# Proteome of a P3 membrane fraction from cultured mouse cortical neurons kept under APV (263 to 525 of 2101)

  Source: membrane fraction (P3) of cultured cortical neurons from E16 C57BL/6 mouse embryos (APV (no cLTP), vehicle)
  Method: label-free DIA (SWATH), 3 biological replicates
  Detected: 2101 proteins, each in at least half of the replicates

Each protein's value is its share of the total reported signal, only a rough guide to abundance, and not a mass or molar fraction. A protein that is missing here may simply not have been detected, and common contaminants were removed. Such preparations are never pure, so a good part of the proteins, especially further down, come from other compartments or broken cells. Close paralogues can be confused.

| gene | protein name | amount (%) | found in | annotated in |
| --- | --- | --- | --- | --- |
| Pcbp3/Pcbp2 | Poly(rC)-binding protein 3 | 0.081 | 3/3 | cytoplasm |
| Cyrib | CYFIP-related Rac1 interactor B | 0.081 | 3/3 | membrane and mitochondrion |
| Arpc5l | Actin-related protein 2/3 complex subunit 5-like protein | 0.081 | 3/3 | cytoplasm and cytoskeleton |
| Got1 | Aspartate aminotransferase, cytoplasmic | 0.081 | 3/3 | cytoplasm |
| Dbn1 | Drebrin | 0.08 | 3/3 | cytoplasm and cell projection |
| Ap1g1 | AP-1 complex subunit gamma-1 | 0.08 | 3/3 | Golgi and cytoplasmic vesicle |
| Pebp1 | Phosphatidylethanolamine-binding protein 1 | 0.08 | 3/3 | cytoplasm |
| Cfl1 | Cofilin-1 | 0.079 | 3/3 | nucleus and cytoplasm |
| Psmc1 | 26S proteasome regulatory subunit 4 | 0.079 | 3/3 | cytoplasm and nucleus |
| Napg | Gamma-soluble NSF attachment protein | 0.079 | 3/3 | membrane and Golgi |
| Prmt5 | Protein arginine N-methyltransferase 5 | 0.079 | 3/3 | cytoplasm and nucleus |
| Psmb6 | Proteasome subunit beta type-6 | 0.079 | 3/3 | cytoplasm and nucleus |
| Calr | Calreticulin | 0.079 | 3/3 | endoplasmic reticulum and cytoplasm |
| Septin3 | Neuronal-specific septin-3 | 0.079 | 3/3 | cytoplasm and cytoskeleton |
| Pdia3 | Protein disulfide-isomerase A3 | 0.078 | 3/3 | endoplasmic reticulum and melanosome |
| Dctn2 | Dynactin subunit 2 | 0.078 | 3/3 | cytoplasm and cytoskeleton |
| Gnb1 | Guanine nucleotide-binding protein G(I)/G(S)/G(T) subunit beta-1 | 0.078 | 3/3 |  |
| Pygb | Glycogen phosphorylase, brain form | 0.078 | 3/3 |  |
| Usp9x | Ubiquitin carboxyl-terminal hydrolase 9X | 0.078 | 3/3 | cytoplasm and cytosol |
| Rtn4 | Reticulon-4 | 0.077 | 3/3 | endoplasmic reticulum and cell membrane |
| Rpl32 | Large ribosomal subunit protein eL32 | 0.077 | 3/3 | cytoplasm |
| Dclk1 | Serine/threonine-protein kinase DCLK1 | 0.077 | 3/3 |  |
| Psmd4 | 26S proteasome non-ATPase regulatory subunit 4 | 0.077 | 3/3 |  |
| Rps5 | Small ribosomal subunit protein uS7 | 0.076 | 3/3 | cytoplasm and nucleus |
| Psmc5 | 26S proteasome regulatory subunit 8 | 0.076 | 3/3 | cytoplasm and nucleus |
| Ywhag | 14-3-3 protein gamma | 0.076 | 3/3 | cytoplasm and cytosol |
| Copa | Coatomer subunit alpha | 0.075 | 3/3 | cytoplasm and Golgi |
| Negr1 | Neuronal growth regulator 1 | 0.075 | 3/3 | cell membrane |
| Rps14 | Small ribosomal subunit protein uS11 | 0.075 | 3/3 | cytoplasm and nucleus |
| Ncald | Neurocalcin-delta | 0.075 | 3/3 |  |
| Dctn3 | Dynactin subunit 3 | 0.075 | 3/3 | cytoplasm and cytoskeleton |
| Ppp3ca | Protein phosphatase 3 catalytic subunit alpha | 0.074 | 3/3 | cytoplasm and cell membrane |
| Vapa | Vesicle-associated membrane protein-associated protein A | 0.074 | 3/3 | endoplasmic reticulum and cell membrane |
| Dlat | Dihydrolipoyllysine-residue acetyltransferase component of pyruvate dehydrogenase complex, mitochondrial | 0.074 | 3/3 | mitochondrion |
| Ap1b1 | AP-1 complex subunit beta-1 | 0.074 | 3/3 | cytoplasmic vesicle and clathrin-coated vesicle membrane |
| Ilf2 | Interleukin enhancer-binding factor 2 | 0.074 | 3/3 | nucleus and nucleolus |
| Gng2 | Guanine nucleotide-binding protein G(I)/G(S)/G(O) subunit gamma-2 | 0.074 | 3/3 | cell membrane |
| Tpp2 | Tripeptidyl-peptidase 2 | 0.074 | 3/3 | cytoplasm and nucleus |
| Map1a | Microtubule-associated protein 1A | 0.074 | 3/3 | cytoplasm and cytoskeleton |
| Get3 | ATPase GET3 | 0.072 | 3/3 | cytoplasm and endoplasmic reticulum |
| Tfrc | Transferrin receptor protein 1 | 0.071 | 3/3 | cell membrane and melanosome |
| Aimp1 | Aminoacyl tRNA synthase complex-interacting multifunctional protein 1 | 0.071 | 3/3 | nucleus and cytoplasm |
| Slc25a4 | ADP/ATP translocase 1 | 0.071 | 3/3 | mitochondrion and membrane |
| Dnajc6 | Auxilin | 0.07 | 3/3 | cytoplasmic vesicle and clathrin-coated vesicle |
| Psmd3 | 26S proteasome non-ATPase regulatory subunit 3 | 0.07 | 3/3 |  |
| Snap25 | Synaptosomal-associated protein 25 | 0.07 | 3/3 | cytoplasm and perinuclear region |
| Ptges3 | Prostaglandin E synthase 3 | 0.069 | 3/3 | cytoplasm |
| Atp6v1f | V-type proton ATPase subunit F | 0.069 | 3/3 | cytoplasmic vesicle and secretory vesicle |
| U2surp | U2 snRNP-associated SURP motif-containing protein | 0.068 | 3/3 | nucleus |
| Rab7a | Ras-related protein Rab-7a | 0.068 | 3/3 | cytoplasmic vesicle and phagosome membrane |
| Eif3b | Eukaryotic translation initiation factor 3 subunit B | 0.068 | 3/3 | cytoplasm and stress granule |
| Rpl19 | Large ribosomal subunit protein eL19 | 0.068 | 3/3 | cytoplasm |
| Pgrmc1 | Membrane-associated progesterone receptor component 1 | 0.068 | 3/3 | microsome membrane and endoplasmic reticulum |
| Actr2 | Actin-related protein 2 | 0.068 | 3/3 | cytoplasm and cytoskeleton |
| Slc3a2 | Amino acid transporter heavy chain SLC3A2 | 0.067 | 3/3 | apical cell membrane and cell membrane |
| Rac1 | Ras-related C3 botulinum toxin substrate 1 | 0.067 | 3/3 | cell membrane and melanosome |
| Rac3/Rac1 | Ras-related C3 botulinum toxin substrate 3 | 0.067 | 3/3 | cytoplasm and endomembrane system |
| Eif3c | Eukaryotic translation initiation factor 3 subunit C | 0.067 | 3/3 | cytoplasm |
| Hspd1 | 60 kDa heat shock protein, mitochondrial | 0.067 | 3/3 | mitochondrion |
| Ftl1 | Ferritin light chain 1 | 0.067 | 3/3 | cytoplasm and cytoplasmic vesicle |
| Napb | Beta-soluble NSF attachment protein | 0.067 | 3/3 | membrane |
| Cap1 | Adenylyl cyclase-associated protein 1 | 0.066 | 3/3 | cell membrane |
| Dnm1l | Dynamin-1-like protein | 0.066 | 3/3 | cytoplasm and cytosol |
| Celf2 | CUGBP Elav-like family member 2 | 0.066 | 3/3 | nucleus and cytoplasm |
| Capza2 | F-actin-capping protein subunit alpha-2 | 0.066 | 3/3 |  |
| Rab3d | Ras-related protein Rab-3D | 0.066 | 3/3 | cell membrane |
| Ddb1 | DNA damage-binding protein 1 | 0.066 | 3/3 | cytoplasm and nucleus |
| Ndrg2 | Protein NDRG2 | 0.066 | 3/3 | cytoplasm and perinuclear region |
| Rab6a/Rab6b | Ras-related protein Rab-6A | 0.066 | 3/3 | Golgi and cytoplasmic vesicle |
| Psmd14 | 26S proteasome non-ATPase regulatory subunit 14 | 0.066 | 3/3 |  |
| Dctn1 | Dynactin subunit 1 | 0.065 | 3/3 | cytoplasm and cytoskeleton |
| Rpl17 | Large ribosomal subunit protein uL22 | 0.065 | 3/3 | cytoplasm |
| Snrpe | Small nuclear ribonucleoprotein E | 0.065 | 3/3 | cytoplasm and cytosol |
| Snrpd3 | Small nuclear ribonucleoprotein Sm D3 | 0.065 | 3/3 | cytoplasm and cytosol |
| Rpl23a | Large ribosomal subunit protein uL23 | 0.065 | 3/3 | cytoplasm and nucleus |
| Pgam1 | Phosphoglycerate mutase 1 | 0.065 | 3/3 |  |
| Psmb4 | Proteasome subunit beta type-4 | 0.064 | 3/3 | cytoplasm and nucleus |
| Cap2 | Adenylyl cyclase-associated protein 2 | 0.064 | 3/3 | cell membrane |
| Ppib | Peptidyl-prolyl cis-trans isomerase B | 0.064 | 3/3 | endoplasmic reticulum and melanosome |
| Slc6a1 | Sodium- and chloride-dependent GABA transporter 1 | 0.064 | 3/3 | cell membrane and presynapse |
| Eprs1 | Bifunctional glutamate/proline--tRNA ligase | 0.064 | 3/3 | cytoplasm and cytosol |
| Acat1 | Acetyl-CoA acetyltransferase, mitochondrial | 0.064 | 3/3 | mitochondrion |
| Cttn | Src substrate cortactin | 0.064 | 3/3 | cytoplasm and cytoskeleton |
| Pfkm | ATP-dependent 6-phosphofructokinase, muscle type | 0.064 | 3/3 | cytoplasm and cell projection |
| Rab10 | Ras-related protein Rab-10 | 0.063 | 3/3 | cytoplasmic vesicle membrane and Golgi |
| Atp1a1 | Sodium/potassium-transporting ATPase subunit alpha-1 | 0.063 | 3/3 | cell membrane and basolateral cell membrane |
| Dars1 | Aspartate--tRNA ligase, cytoplasmic | 0.063 | 3/3 | cytoplasm |
| Otub1 | Ubiquitin thioesterase OTUB1 | 0.062 | 3/3 | cytoplasm |
| Dhcr7 | 7-dehydrocholesterol reductase | 0.062 | 3/3 | endoplasmic reticulum |
| Hsd3b6 | 3 beta-hydroxysteroid dehydrogenase/Delta 5-->4-isomerase type 6 | 0.062 | 3/3 | endoplasmic reticulum and mitochondrion |
| Ap3d1 | AP-3 complex subunit delta-1 | 0.061 | 3/3 | cytoplasm and Golgi |
| Myo5a | Unconventional myosin-Va | 0.061 | 3/3 |  |
| Dhrs1 | Dehydrogenase/reductase SDR family member 1 | 0.061 | 3/3 | endoplasmic reticulum |
| Arpc1a | Actin-related protein 2/3 complex subunit 1A | 0.061 | 3/3 | cytoplasm and cytoskeleton |
| Tpi1 | Triosephosphate isomerase | 0.061 | 3/3 | cytoplasm |
| Canx | Calnexin | 0.061 | 3/3 | endoplasmic reticulum and mitochondrion |
| Opcml | Opioid binding protein/cell adhesion molecule-like | 0.061 | 3/3 |  |
| Dlst | Dihydrolipoyllysine-residue succinyltransferase component of 2-oxoglutarate dehydrogenase complex, mitochondrial | 0.061 | 3/3 | mitochondrion and nucleus |
| G3bp2 | Ras GTPase-activating protein-binding protein 2 | 0.06 | 3/3 | cytoplasm and stress granule |
| Coro1a | Coronin-1A | 0.06 | 3/3 | cytoplasm and cytoskeleton |
| Synj1 | Synaptojanin-1 | 0.06 | 3/3 | cytoplasm and perinuclear region |
| Tppp | Tubulin polymerization-promoting protein | 0.059 | 2/3 | Golgi and cytoplasm |
| Eif3e | Eukaryotic translation initiation factor 3 subunit E | 0.059 | 3/3 | cytoplasm and nucleus |
| Ppme1 | Protein phosphatase methylesterase 1 | 0.059 | 3/3 |  |
| Twf2 | Twinfilin-2 | 0.059 | 3/3 | cytoplasm and cytoskeleton |
| Psme1 | Proteasome activator complex subunit 1 | 0.059 | 3/3 |  |
| Phgdh | D-3-phosphoglycerate dehydrogenase | 0.059 | 3/3 |  |
| Dctn4 | Dynactin subunit 4 | 0.059 | 3/3 | cytoplasm and cytoskeleton |
| Psmd1 | 26S proteasome non-ATPase regulatory subunit 1 | 0.059 | 3/3 |  |
| Psd3 | PH and SEC7 domain-containing protein 3 | 0.059 | 3/3 | cell membrane and cell projection |
| Coro2b | Coronin-2B | 0.059 | 3/3 | cytoplasm and cytoskeleton |
| Lamp2 | Lysosome-associated membrane glycoprotein 2 | 0.058 | 3/3 | lysosome and endosome membrane |
| Rpl39 | Large ribosomal subunit protein eL39 | 0.058 | 3/3 | cytoplasm |
| Hspa4 | Heat shock 70 kDa protein 4 | 0.058 | 3/3 | cytoplasm |
| Sv2a | Synaptic vesicle glycoprotein 2A | 0.058 | 3/3 | presynapse and cytoplasmic vesicle |
| Atp6v1c1 | V-type proton ATPase subunit C 1 | 0.058 | 3/3 | cytoplasmic vesicle and secretory vesicle |
| Rps27/Rps27l | Small ribosomal subunit protein eS27 | 0.058 | 3/3 | cytoplasm and nucleus |
| Mpdu1 | Mannose-P-dolichol utilization defect 1 protein | 0.058 | 3/3 | membrane |
| Purb | Transcriptional regulator protein Pur-beta | 0.058 | 3/3 | nucleus |
| Anxa5 | Annexin A5 | 0.058 | 3/3 |  |
| H2az1/H2az2 | Histone H2A.Z | 0.057 | 3/3 | nucleus and chromosome |
| Pdha1 | Pyruvate dehydrogenase E1 component subunit alpha, somatic form, mitochondrial | 0.057 | 3/3 | mitochondrion |
| Mtco2 | Cytochrome c oxidase subunit 2 | 0.057 | 3/3 | mitochondrion |
| Ak1 | Adenylate kinase isoenzyme 1 | 0.057 | 3/3 | cytoplasm |
| Ahcy | Adenosylhomocysteinase | 0.057 | 3/3 | cytoplasm and melanosome |
| Ubr4 | E3 ubiquitin-protein ligase UBR4 | 0.057 | 3/3 | cytoplasm and cytoskeleton |
| Cxadr | Coxsackievirus and adenovirus receptor homolog | 0.057 | 3/3 | cell membrane and basolateral cell membrane |
| Stip1 | Stress-induced-phosphoprotein 1 | 0.056 | 3/3 | cytoplasm and nucleus |
| Aimp2 | Aminoacyl tRNA synthase complex-interacting multifunctional protein 2 | 0.056 | 3/3 | cytoplasm and cytosol |
| Septin9 | Septin-9 | 0.056 | 3/3 | cytoplasm and cytoskeleton |
| Idh1 | Isocitrate dehydrogenase [NADP] cytoplasmic | 0.056 | 3/3 | cytoplasm and cytosol |
| Eif3l | Eukaryotic translation initiation factor 3 subunit L | 0.056 | 3/3 | cytoplasm |
| Prkar2b | cAMP-dependent protein kinase type II-beta regulatory subunit | 0.055 | 3/3 | cytoplasm and cell membrane |
| Eif4a1 | Eukaryotic initiation factor 4A-I | 0.055 | 3/3 | cytoplasm and perinuclear region |
| Erp29 | Endoplasmic reticulum resident protein 29 | 0.055 | 3/3 | endoplasmic reticulum and melanosome |
| Eif2s3x | Eukaryotic translation initiation factor 2 subunit 3, X-linked | 0.055 | 3/3 | cytoplasm and cytosol |
| Hspa12a | Heat shock 70 kDa protein 12A | 0.055 | 3/3 | cytoplasm and nucleus |
| Sh3gl2 | Endophilin-A1 | 0.055 | 3/3 | cytoplasm and membrane |
| Ank2 | Ankyrin-2 | 0.055 | 3/3 | cytoplasm and cytoskeleton |
| Map4 | Microtubule-associated protein 4 | 0.055 | 3/3 | cytoplasm and cytoskeleton |
| Ncdn | Neurochondrin | 0.055 | 3/3 | cytoplasm and cytosol |
| Snrpb | Small nuclear ribonucleoprotein-associated protein B | 0.055 | 3/3 | cytoplasm and cytosol |
| Edil3 | EGF-like repeat and discoidin I-like domain-containing protein 3 | 0.055 | 3/3 | secreted |
| Mapre3 | Microtubule-associated protein RP/EB family member 3 | 0.055 | 3/3 | cytoplasm and cytoskeleton |
| Eif4g1 | Eukaryotic translation initiation factor 4 gamma 1 | 0.054 | 3/3 | cytoplasm and nucleus |
| Eif3d | Eukaryotic translation initiation factor 3 subunit D | 0.054 | 3/3 | cytoplasm |
| Arpc2 | Actin-related protein 2/3 complex subunit 2 | 0.054 | 3/3 | cytoplasm and cytoskeleton |
| Pygm | Glycogen phosphorylase, muscle form | 0.053 | 3/3 |  |
| Nbea | Neurobeachin | 0.053 | 3/3 | membrane and endomembrane system |
| Cpe | Carboxypeptidase E | 0.053 | 3/3 | cytoplasmic vesicle and secretory vesicle |
| Rtcb | RNA-splicing ligase RtcB homolog | 0.053 | 3/3 | nucleus and cytoplasm |
| Hnrnpc | Heterogeneous nuclear ribonucleoproteins C1/C2 | 0.053 | 3/3 | nucleus |
| Rpl29 | Large ribosomal subunit protein eL29 | 0.053 | 3/3 | cytoplasm |
| Tmod2 | Tropomodulin-2 | 0.053 | 3/3 | cytoplasm and cytoskeleton |
| Syn1 | Synapsin-1 | 0.053 | 3/3 | synapse and Golgi |
| Got2 | Aspartate aminotransferase, mitochondrial | 0.053 | 3/3 | mitochondrion and cell membrane |
| Slc4a4 | Electrogenic sodium bicarbonate cotransporter 1 | 0.053 | 3/3 | basolateral cell membrane and cell membrane |
| Rps29 | Small ribosomal subunit protein uS14 | 0.052 | 3/3 | cytoplasm and cytosol |
| Sgip1 | SH3-containing GRB2-like protein 3-interacting protein 1 | 0.052 | 3/3 | membrane and clathrin-coated pit |
| Cad | Multifunctional protein CAD | 0.052 | 3/3 | cytoplasm and nucleus |
| Eif2s1 | Eukaryotic translation initiation factor 2 subunit 1 | 0.051 | 3/3 | cytoplasm and stress granule |
| Csnk2a1 | Casein kinase II subunit alpha | 0.051 | 3/3 | nucleus |
| Oxct1 | Succinyl-CoA:3-ketoacid coenzyme A transferase 1, mitochondrial | 0.051 | 3/3 | mitochondrion |
| Ppid | Peptidyl-prolyl cis-trans isomerase D | 0.051 | 3/3 | cytoplasm and nucleus |
| Ndrg3 | Protein NDRG3 | 0.051 | 3/3 |  |
| Cdc42 | Cell division control protein 42 homolog | 0.051 | 3/3 | cell membrane and midbody |
| Ap1m1 | AP-1 complex subunit mu-1 | 0.051 | 3/3 | Golgi and cytoplasmic vesicle |
| Pym1 | Partner of Y14 and mago | 0.051 | 2/3 | cytoplasm and nucleus |
| Farsa | Phenylalanine--tRNA ligase alpha subunit | 0.051 | 3/3 | cytoplasm |
| Myo18a | Unconventional myosin-XVIIIa | 0.051 | 3/3 | Golgi and cytoplasm |
| Myl12b | Myosin regulatory light chain 12B | 0.051 | 3/3 |  |
| Arcn1 | Coatomer subunit delta | 0.05 | 3/3 | cytoplasm and Golgi |
| Ephx1 | Epoxide hydrolase 1 | 0.05 | 3/3 | microsome membrane and endoplasmic reticulum |
| Clptm1 | Putative lipid scramblase CLPTM1 | 0.05 | 3/3 | membrane |
| Sars1 | Serine--tRNA ligase, cytoplasmic | 0.05 | 3/3 | cytoplasm and nucleus |
| Sepsecs | O-phosphoseryl-tRNA(Sec) selenium transferase | 0.05 | 2/3 | cytoplasm |
| Kpnb1 | Importin subunit beta-1 | 0.05 | 3/3 | cytoplasm and nucleus |
| Atp5mf | ATP synthase F(0) complex subunit f, mitochondrial | 0.05 | 3/3 | mitochondrion |
| Pcdh1 | Protocadherin 1 | 0.05 | 3/3 |  |
| Elob | Elongin-B | 0.05 | 3/3 | nucleus |
| Glud1 | Glutamate dehydrogenase 1, mitochondrial | 0.05 | 3/3 | mitochondrion and endoplasmic reticulum |
| Gnb2 | Guanine nucleotide-binding protein G(I)/G(S)/G(T) subunit beta-2 | 0.049 | 3/3 | cytoplasm and perinuclear region |
| Ywhaq | 14-3-3 protein theta | 0.049 | 3/3 | cytoplasm |
| Hnrnpa2b1 | Heterogeneous nuclear ribonucleoproteins A2/B1 | 0.049 | 3/3 | nucleus and nucleoplasm |
| Cltb | Clathrin light chain B | 0.049 | 3/3 | cytoplasmic vesicle membrane and membrane |
| Prkacb | cAMP-dependent protein kinase catalytic subunit beta | 0.049 | 3/3 | cytoplasm and cell membrane |
| Myh9 | Myosin-9 | 0.049 | 3/3 | cytoplasm and cytoskeleton |
| Ilf3 | Interleukin enhancer-binding factor 3 | 0.048 | 3/3 | nucleus and nucleolus |
| Stx12 | Syntaxin-12 | 0.048 | 3/3 | endosome membrane and Golgi |
| Rhob | Rho-related GTP-binding protein RhoB | 0.048 | 3/3 | late endosome membrane and cell membrane |
| Acat2 | Acetyl-CoA acetyltransferase, cytosolic | 0.048 | 3/3 | cytoplasm and cytosol |
| Prdx6 | Peroxiredoxin-6 | 0.048 | 3/3 | cytoplasm and lysosome |
| Atp8a1 | Phospholipid-transporting ATPase IA | 0.048 | 3/3 | cytoplasmic vesicle and secretory vesicle |
| Gars1 | Glycine--tRNA ligase | 0.048 | 3/3 | cytoplasm and mitochondrion |
| Ccar2 | Cell cycle and apoptosis regulator protein 2 | 0.048 | 3/3 | nucleus and cytoplasm |
| Eif3g | Eukaryotic translation initiation factor 3 subunit G | 0.048 | 3/3 | cytoplasm and nucleus |
| Nova2/Nova1 | RNA-binding protein Nova-2 | 0.048 | 3/3 | nucleus |
| Xpnpep1 | Xaa-Pro aminopeptidase 1 | 0.048 | 3/3 | cytoplasm and cytosol |
| Wars1 | Tryptophan--tRNA ligase, cytoplasmic | 0.047 | 3/3 | cytoplasm |
| Mars1 | Methionine--tRNA ligase, cytoplasmic | 0.047 | 3/3 | cytoplasm and cytosol |
| Actr3b | Actin-related protein 3B | 0.047 | 3/3 | cytoplasm and cytoskeleton |
| Pfkp | ATP-dependent 6-phosphofructokinase, platelet type | 0.047 | 3/3 | cytoplasm |
| Eif2s2 | Eukaryotic translation initiation factor 2 subunit 2 | 0.047 | 3/3 | cytoplasm and cytosol |
| Pura | Transcriptional activator protein Pur-alpha | 0.047 | 3/3 | nucleus |
| Tecr | Very-long-chain enoyl-CoA reductase | 0.047 | 3/3 | endoplasmic reticulum |
| Uba1y/Uba1 | Ubiquitin-like modifier-activating enzyme 1 Y | 0.047 | 3/3 |  |
| Septin4 | Septin-4 | 0.046 | 3/3 | cytoplasm and cell projection |
| Krt19/Krt17 | Keratin, type I cytoskeletal 19 | 0.046 | 2/3 |  |
| Dbt | Lipoamide acyltransferase component of branched-chain alpha-keto acid dehydrogenase complex, mitochondrial | 0.046 | 3/3 | mitochondrion |
| Stx1b | Syntaxin-1B | 0.046 | 2/3 | membrane |
| Atp2a2 | Sarcoplasmic/endoplasmic reticulum calcium ATPase 2 | 0.046 | 3/3 | endoplasmic reticulum and sarcoplasmic reticulum membrane |
| Ddx3x | ATP-dependent RNA helicase DDX3X | 0.046 | 3/3 | cell membrane and nucleus |
| Fam120c | Constitutive coactivator of PPAR-gamma-like protein 2 | 0.045 | 3/3 |  |
| Psmd5 | 26S proteasome non-ATPase regulatory subunit 5 | 0.045 | 3/3 |  |
| Mthfd1 | C-1-tetrahydrofolate synthase, cytoplasmic | 0.045 | 3/3 | cytoplasm |
| Slc12a5 | Solute carrier family 12 member 5 | 0.045 | 3/3 | cell membrane and cell projection |
| Por | NADPH--cytochrome P450 reductase | 0.045 | 3/3 | endoplasmic reticulum |
| Atp5po | ATP synthase peripheral stalk subunit OSCP, mitochondrial | 0.045 | 3/3 | mitochondrion |
| Spock1 | Testican-1 | 0.045 | 3/3 | secreted and extracellular space |
| Wdr7 | WD repeat-containing protein 7 | 0.045 | 3/3 |  |
| Vars1 | Valine--tRNA ligase | 0.045 | 3/3 |  |
| Ecpas | Proteasome adapter and scaffold protein ECM29 | 0.044 | 3/3 | endoplasmic reticulum and endosome |
| Acadm | Medium-chain specific acyl-CoA dehydrogenase, mitochondrial | 0.044 | 3/3 | mitochondrion |
| Aak1 | AP2-associated protein kinase 1 | 0.044 | 3/3 | cell membrane and membrane |
| Cd200 | OX-2 membrane glycoprotein | 0.044 | 3/3 | cell membrane |
| Ssb | Lupus La protein homolog | 0.044 | 3/3 | nucleus |
| Ogdh | 2-oxoglutarate dehydrogenase complex component E1 | 0.044 | 3/3 | mitochondrion and nucleus |
| Cops4 | COP9 signalosome complex subunit 4 | 0.044 | 3/3 | cytoplasm and nucleus |
| Hnrnpul2 | Heterogeneous nuclear ribonucleoprotein U-like protein 2 | 0.044 | 3/3 | nucleus |
| Amph | Amphiphysin | 0.044 | 3/3 | cytoplasmic vesicle and secretory vesicle |
| Pdhb | Pyruvate dehydrogenase E1 component subunit beta, mitochondrial | 0.043 | 3/3 | mitochondrion |
| Psmd7 | 26S proteasome non-ATPase regulatory subunit 7 | 0.043 | 3/3 |  |
| Idh3b | Isocitrate dehydrogenase [NAD] subunit, mitochondrial | 0.043 | 3/3 |  |
| Gyg1 | Glycogenin-1 | 0.043 | 3/3 | cytoplasm and nucleus |
| Atp1a2 | Sodium/potassium-transporting ATPase subunit alpha-2 | 0.043 | 3/3 | membrane and cell membrane |
| Ppp3cb/Ppp3ca | Serine/threonine-protein phosphatase 2B catalytic subunit beta isoform | 0.043 | 3/3 | cytoplasm |
| Gda | Guanine deaminase | 0.043 | 3/3 |  |
| Rap2c | Ras-related protein Rap-2c | 0.043 | 3/3 | cytoplasm and recycling endosome membrane |
| Map1s | Microtubule-associated protein 1S | 0.043 | 3/3 | nucleus and cytoplasm |
| Ppp1ca | Serine/threonine-protein phosphatase PP1-alpha catalytic subunit | 0.043 | 3/3 | cytoplasm and nucleus |
| Septin7 | Septin-7 | 0.043 | 3/3 | cytoplasm and chromosome |
| Atp1b3 | Sodium/potassium-transporting ATPase subunit beta-3 | 0.043 | 3/3 | apical cell membrane and basolateral cell membrane |
| Prxl2a | Peroxiredoxin-like 2A | 0.043 | 3/3 | cytoplasm and secreted |
| Kif21b | Kinesin-like protein KIF21B | 0.043 | 3/3 | cytoplasm and cytoskeleton |
| Hsd17b12 | Very-long-chain 3-oxoacyl-CoA reductase | 0.043 | 3/3 | endoplasmic reticulum |
| Pcsk1n | ProSAAS | 0.043 | 3/3 | secreted and Golgi |
| Khsrp | Far upstream element-binding protein 2 | 0.043 | 3/3 | nucleus and cytoplasm |
| Vdac2 | Non-selective voltage-gated ion channel VDAC2 | 0.042 | 3/3 | mitochondrion and membrane |
| Rars1 | Arginine--tRNA ligase, cytoplasmic | 0.042 | 3/3 | cytoplasm and cytosol |
| Rpl18a | Large ribosomal subunit protein eL20 | 0.042 | 3/3 | cytoplasm |
| Hsph1 | Heat shock protein 105 kDa | 0.042 | 3/3 | cytoplasm and nucleus |
| Arhgef2 | Rho guanine nucleotide exchange factor 2 | 0.042 | 3/3 | cytoplasm and cytoskeleton |
| Cnrip1 | CB1 cannabinoid receptor-interacting protein 1 | 0.042 | 3/3 |  |
| Ncstn | Nicastrin | 0.042 | 3/3 | membrane and cytoplasmic vesicle membrane |
| Nckap1 | Nck-associated protein 1 | 0.042 | 3/3 | cell membrane and cell projection |
| Lars1 | Leucine--tRNA ligase, cytoplasmic | 0.042 | 3/3 | cytoplasm |
| Wdr1 | WD repeat-containing protein 1 | 0.042 | 3/3 | cytoplasm and cytoskeleton |
| Aco2 | Aconitate hydratase, mitochondrial | 0.041 | 3/3 | mitochondrion |
| Me1 | NADP-dependent malic enzyme | 0.041 | 3/3 | cytoplasm |
| Ide | Insulin-degrading enzyme | 0.041 | 3/3 | cytoplasm and cytosol |
| Serbp1 | SERPINE1 mRNA-binding protein 1 | 0.041 | 3/3 | cytoplasm and nucleus |
| Epb41l1 | Band 4.1-like protein 1 | 0.041 | 3/3 | cytoplasm and cytoskeleton |
| Eif4g2 | Eukaryotic translation initiation factor 4 gamma 2 | 0.041 | 3/3 |  |